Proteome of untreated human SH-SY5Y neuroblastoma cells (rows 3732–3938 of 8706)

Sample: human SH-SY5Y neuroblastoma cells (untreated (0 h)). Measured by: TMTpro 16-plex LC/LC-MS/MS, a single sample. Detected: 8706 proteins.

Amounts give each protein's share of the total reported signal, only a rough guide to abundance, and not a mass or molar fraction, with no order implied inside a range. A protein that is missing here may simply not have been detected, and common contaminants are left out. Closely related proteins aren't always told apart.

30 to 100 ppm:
Symbol	Description
ACBD7	Acyl-CoA-binding domain-containing protein 7
ALG13	UDP-N-acetylglucosamine transferase subunit ALG13
ANAPC2	Anaphase-promoting complex subunit 2
APTX	Aprataxin
ARFGEF2	Brefeldin A-inhibited guanine nucleotide-exchange protein 2
ARFGEF3	Brefeldin A-inhibited guanine nucleotide-exchange protein 3
ATP5MJ	ATP synthase F(0) complex subunit j, mitochondrial
ATP6	ATP synthase subunit a
B4DP66	cDNA FLJ60755, highly similar to Leucine zipper putative tumor suppressor 2
B4E1J2	cDNA FLJ54229
BNIP3	BCL2/adenovirus E1B 19 kDa protein-interacting protein 3
BRAP	BRCA1-associated protein
CBL	E3 ubiquitin-protein ligase CBL
CCDC134	Coiled-coil domain-containing protein 134
CHD6	Chromodomain-helicase-DNA-binding protein 6
CHMP2A	Charged multivesicular body protein 2a
COG2	Conserved oligomeric Golgi complex subunit 2
COQ6	Ubiquinone biosynthesis monooxygenase COQ6, mitochondrial
CSRP1	Cysteine and glycine-rich protein 1
CYFIP2	Cytoplasmic FMR1-interacting protein 2
DAB2IP	Disabled homolog 2-interacting protein
DCHS1	Protocadherin-16
DENND6A	Protein DENND6A
DLK1	Protein delta homolog 1
DPYD	Dihydropyrimidine dehydrogenase [NADP(+)]
DVL1P1	Putative segment polarity protein dishevelled homolog DVL1P1
EVX1	Homeobox even-skipped homolog protein 1
FAM114A2	Protein FAM114A2
FAR1	Fatty acyl-CoA reductase 1
FEM1A	Protein fem-1 homolog A
FRMD4A	FERM domain-containing protein 4A
FYTTD1	UAP56-interacting factor
GBF1	Golgi-specific brefeldin A-resistance guanine nucleotide exchange factor 1
GCC1	GRIP and coiled-coil domain-containing protein 1
GTF2E1	General transcription factor IIE subunit 1
GTPBP2	GTP-binding protein 2
HAUS3	HAUS augmin-like complex subunit 3
HAUS6	HAUS augmin-like complex subunit 6
hCG_1979072	HCG1979072, isoform CRA_b
HEATR5B	HEAT repeat-containing protein 5B
IL17RD	Interleukin-17 receptor D
INPP5F	Phosphatidylinositide phosphatase SAC2
ISCU	Iron-sulfur cluster assembly enzyme ISCU
KCTD12	BTB/POZ domain-containing protein KCTD12
KSR1	Kinase suppressor of Ras 1
LAMP5	Lysosome-associated membrane glycoprotein 5
LYRM1	LYR motif-containing protein 1
MAB21L1	Putative nucleotidyltransferase MAB21L1
MAN1B1	Endoplasmic reticulum mannosyl-oligosaccharide 1,2-alpha-mannosidase
MCMBP	Mini-chromosome maintenance complex-binding protein
MED16	Mediator of RNA polymerase II transcription subunit 16
METTL26	Methyltransferase-like 26
MIOS	GATOR2 complex protein MIOS
NACC1	Nucleus accumbens-associated protein 1
NCLN	BOS complex subunit NCLN
NFASC	Neurofascin
NSMCE4A	Non-structural maintenance of chromosomes element 4 homolog A
NUDCD1	NudC domain-containing protein 1
NUDT10	Diphosphoinositol polyphosphate phosphohydrolase 3-alpha
NUDT11	Diphosphoinositol polyphosphate phosphohydrolase 3-beta
NUDT5	ADP-sugar pyrophosphatase
P3H3	Prolyl 3-hydroxylase 3
PACC1	Proton-activated chloride channel
PAPSS1	Bifunctional 3'-phosphoadenosine 5'-phosphosulfate synthase 1
PFDN6	Prefoldin subunit 6
PHPT1	14 kDa phosphohistidine phosphatase
PLCB3	1-phosphatidylinositol 4,5-bisphosphate phosphodiesterase beta-3
POGLUT2	Protein O-glucosyltransferase 2
PPP1R12B	Protein phosphatase 1 regulatory subunit 12B
PPP1R21	Protein phosphatase 1 regulatory subunit 21
PPP2R5B	Serine/threonine-protein phosphatase 2A 56 kDa regulatory subunit beta isoform
PPP4C	Serine/threonine-protein phosphatase 4 catalytic subunit
PSD3	PH and SEC7 domain-containing protein 3
RAB14	Ras-related protein Rab-14
RAB9A	Ras-related protein Rab-9A
RASA1	Ras GTPase-activating protein 1
RCC1L	RCC1-like G exchanging factor-like protein
RNF213	E3 ubiquitin-protein ligase RNF213
RPA3	Replication protein A 14 kDa subunit
RPL7L1	Ribosomal protein uL30-like
RSU1	Ras suppressor protein 1
SATB1	DNA-binding protein SATB1
SEZ6L	Seizure 6-like protein
SLC30A6	Zinc transporter 6
SMG6	Telomerase-binding protein EST1A
SNX9	Sorting nexin-9
SPC24	Kinetochore protein Spc24
STOM	Stomatin
SUPT3H	Transcription initiation protein SPT3 homolog
SYNE3	Nesprin-3
TCF12	Transcription factor 12
TCTN3	Tectonic-3
TRUB2	Pseudouridylate synthase TRUB2, mitochondrial
UCKL1	Uridine-cytidine kinase-like 1
UPF3B	Regulator of nonsense transcripts 3B
USP24	Ubiquitin carboxyl-terminal hydrolase 24
YIPF5	Protein YIPF5
ZC3HAV1L	Zinc finger CCCH-type antiviral protein 1-like
ZNF132	Zinc finger protein 132

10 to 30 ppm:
Gene	Protein
ABCB4	Phosphatidylcholine translocator ABCB4
ABLIM1	Actin-binding LIM protein 1
AKR7A2	Aflatoxin B1 aldehyde reductase member 2
AP3S2	AP-3 complex subunit sigma-2
ARHGEF9	Rho guanine nucleotide exchange factor 9
ARMCX1	Armadillo repeat-containing X-linked protein 1
ATF2	Cyclic AMP-dependent transcription factor ATF-2
B4DHL1	cDNA FLJ56078, highly similar to Suppressor of hairy wing homolog 4
BAHCC1	BAH and coiled-coil domain-containing protein 1
BCL9	B-cell CLL/lymphoma 9 protein
BCLAF3	BCLAF1 and THRAP3 family member 3
BPHL	Serine hydrolase BPHL
CCDC167	Coiled-coil domain-containing protein 167
CCDC85C	Coiled-coil domain-containing protein 85C
CDIPT	CDP-diacylglycerol--inositol 3-phosphatidyltransferase
CHML	Rab proteins geranylgeranyltransferase component A 2
CLIP2	CAP-Gly domain-containing linker protein 2
CNTRL	Centriolin
COA7	Cytochrome c oxidase assembly factor 7
COMMD3	COMM domain-containing protein 3
CWF19L2	CWF19-like protein 2
CXADR	Coxsackievirus and adenovirus receptor
CYB5R4	Cytochrome b5 reductase 4
DHX40	Probable ATP-dependent RNA helicase DHX40
DMAP1	DNA methyltransferase 1-associated protein 1
DPCD	Protein DPCD
DPH2	2-(3-amino-3-carboxypropyl)histidine synthase subunit 2
DR1	Protein Dr1
ECI2	Enoyl-CoA delta isomerase 2
EIF1	Eukaryotic translation initiation factor 1
EXD2	Exonuclease 3'-5' domain-containing protein 2
FRRS1L	DOMON domain-containing protein FRRS1L
GLTP	Glycolipid transfer protein
GOLM2	Protein GOLM2
GPAA1	GPI-anchor transamidase component GPAA1
GTPBP1	GTP-binding protein 1
GTPBP10	GTP-binding protein 10
GUK1	Guanylate kinase
HS6ST2	Heparan-sulfate 6-O-sulfotransferase 2
IAH1	Isoamyl acetate-hydrolyzing esterase 1 homolog
IDI1	Isopentenyl-diphosphate Delta-isomerase 1
INPP4A	Inositol polyphosphate-4-phosphatase type I A
IPO11	Importin-11
KANSL1	KAT8 regulatory NSL complex subunit 1
KAT6A	Histone acetyltransferase KAT6A
KAT7	Histone acetyltransferase KAT7
KAT8	Histone acetyltransferase KAT8
KBF2	H-2K binding factor-2
KIF4B	Chromosome-associated kinesin KIF4B
LIN7C	Protein lin-7 homolog C
LONP2	Lon protease homolog 2, peroxisomal
LRWD1	Leucine-rich repeat and WD repeat-containing protein 1
MED8	Mediator of RNA polymerase II transcription subunit 8
MICU1	Calcium uptake protein 1, mitochondrial
MPRIP	Myosin phosphatase Rho-interacting protein
MTHFD2	Bifunctional methylenetetrahydrofolate dehydrogenase/cyclohydrolase, mitochondrial
MXRA7	Matrix-remodeling-associated protein 7
NCBP3	Nuclear cap-binding protein subunit 3
NDUFAF3	NADH dehydrogenase [ubiquinone] 1 alpha subcomplex assembly factor 3
NIBAN2	Protein Niban 2
NOL4	Nucleolar protein 4
NSUN4	5-cytosine rRNA methyltransferase NSUN4
NT5C3A	Cytosolic 5'-nucleotidase 3A
NUDT19	Acyl-coenzyme A diphosphatase NUDT19
NUF2	Kinetochore protein Nuf2
P3H4	Endoplasmic reticulum protein SC65
PAM	Peptidyl-glycine alpha-amidating monooxygenase
PHACTR4	Phosphatase and actin regulator 4
PHC1	Polyhomeotic-like protein 1
PHF21B	PHD finger protein 21B
PHKA1	Phosphorylase b kinase regulatory subunit alpha, skeletal muscle isoform
POLE3	DNA polymerase epsilon subunit 3
POLG	DNA polymerase subunit gamma-1
POLR2F	DNA-directed RNA polymerases I, II, and III subunit RPABC2
POMGNT1	Protein O-linked-mannose beta-1,2-N-acetylglucosaminyltransferase 1
PROSER1	Proline and serine-rich protein 1
PTPN21	Tyrosine-protein phosphatase non-receptor type 21
Q2VJ45	HOOK3-RET fusion protein
Q8TCI4	cDNA FLJ23854 fis, clone LNG06315
RAB27B	Ras-related protein Rab-27B
RSRC2	Arginine/serine-rich coiled-coil protein 2
RTN2	Reticulon-2
RTN4IP1	NAD(P)H oxidoreductase RTN4IP1, mitochondrial
SARDH	Sarcosine dehydrogenase, mitochondrial
SEC23B	Protein transport protein Sec23B
SENP1	Sentrin-specific protease 1
SESTD1	SEC14 domain and spectrin repeat-containing protein 1
SGPL1	Sphingosine-1-phosphate lyase 1
SHPRH	E3 ubiquitin-protein ligase SHPRH
SPINDOC	Spindlin interactor and repressor of chromatin-binding protein
SPRYD7	SPRY domain-containing protein 7
SRA1	Steroid receptor RNA activator 1
SSNA1	Microtubule nucleation factor SSNA1
SURF1	Surfeit locus protein 1
TASOR2	Protein TASOR 2
TEAD3	Transcriptional enhancer factor TEF-5
TERF2	Telomeric repeat-binding factor 2
TIMM13	Mitochondrial import inner membrane translocase subunit Tim13
TMEM245	Transmembrane protein 245
TPD52	Tumor protein D52
TRMT11	tRNA (guanine(10)-N(2))-methyltransferase TRMT11
TUBGCP4	Gamma-tubulin complex component 4
UTP23	rRNA-processing protein UTP23 homolog
VEZT	Vezatin
VPS26B	Vacuolar protein sorting-associated protein 26B
WARS2	Tryptophan--tRNA ligase, mitochondrial
WDR59	GATOR2 complex protein WDR59
XPO4	Exportin-4